Sus scrofa MRPS11, mitochondrial ribosomal protein S11

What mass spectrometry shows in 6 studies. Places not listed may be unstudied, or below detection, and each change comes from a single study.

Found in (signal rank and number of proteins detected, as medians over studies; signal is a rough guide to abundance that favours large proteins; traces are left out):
  left ventricle [no. 2200 of 5000 (1 study)]
  right ventricle [no. 2300 of 5000 (1 study)]
  left atrium [no. 2400 of 5200 (1 study)]
  right atrium [no. 2600 of 5200 (1 study)]
  anterior pituitary cells [no. 2900 of 6400 (1 study)]
  proximal colon [no. 2400 of 3500 (1 study)]
  longissimus dorsi muscle [no. 3500 of 5100 (1 study)]
  liver [no. 3900 of 5600 (1 study)]
  pancreatic ductal organoids [no. 5000 of 8300 (1 study)]

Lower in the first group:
  6 months vs 0 months old, small-body Lijiang pigs — longissimus dorsi muscle of small-body Lijiang pigs — 1.6x (n=3)